sbcB – Exodeoxyribonuclease I, Pseudomonas putida

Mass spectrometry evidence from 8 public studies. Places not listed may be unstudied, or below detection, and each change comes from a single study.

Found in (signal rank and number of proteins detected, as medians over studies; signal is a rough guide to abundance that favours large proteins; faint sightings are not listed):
- cultured cells | #1300 of 2100 (8 studies, middle half 1100 to 1500)

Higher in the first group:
- 48 h vs 8 h in tubes — Pseudomonas putida KT2440 engineered strain 2595 — 1.7× (n=3)

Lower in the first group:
- CRISPRi of PP_0812, PP_0815 vs control strain — Pseudomonas putida KT2440 isoprenol-producing CRISPRi strains — 1.6× (n=3)
- CRISPRi of PP_0812, PP_4189 vs control strain — Pseudomonas putida KT2440 isoprenol-producing CRISPRi strains — 1.9× (n=3)